Title: Arabidopsis thaliana At3g52100 (RING/FYVE/PHD-type zinc finger family protein) [AT3G52100]

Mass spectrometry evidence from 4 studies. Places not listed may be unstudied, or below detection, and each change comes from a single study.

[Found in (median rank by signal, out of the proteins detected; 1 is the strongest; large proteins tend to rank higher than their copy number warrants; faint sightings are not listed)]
seedling	no. 3100 of 5800 (1 study)

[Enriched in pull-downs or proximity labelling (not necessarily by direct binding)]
anti-FLAG immunoprecipitates from crosslinked nuclei of Arabidopsis thaliana seedlings | VRN1-FLAG line #37 IP vs IP in wild type without the transgene | 4.7× (n=2)
anti-GFP pull-downs from three-week-old Arabidopsis thaliana plants | SWP73B-YFP pull-down vs YFP-only control | 18× (n=6)
anti-GFP pull-downs from three-week-old Arabidopsis thaliana plants | BSH-YFP pull-down vs YFP-only control | 55× (n=4)
GFP-trap pull-downs from nuclei of Arabidopsis thaliana shoot tissue | CHR4 pull-down vs YFP alone | 12× (n=3)